== Pyruvate dehydrogenase (Cytochrome) (poxB), Yersinia pestis ==

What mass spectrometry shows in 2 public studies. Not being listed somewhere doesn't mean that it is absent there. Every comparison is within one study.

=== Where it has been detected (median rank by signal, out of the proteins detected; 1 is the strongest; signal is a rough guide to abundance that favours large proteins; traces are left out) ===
* cultured cells	rank 100 of 1600 (1 study)

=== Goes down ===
* Yersinia pestis KIM10+ grown in LB broth at 21 °C to mid-exponential phase; hdfR deletion vs wild type, grown at 21 °C: 1.5x (n=5)
* Yersinia pestis KIM10+ grown in LB broth at 37 °C to mid-exponential phase; hdfR deletion vs wild type, grown at 37 °C: 2.3x (n=5)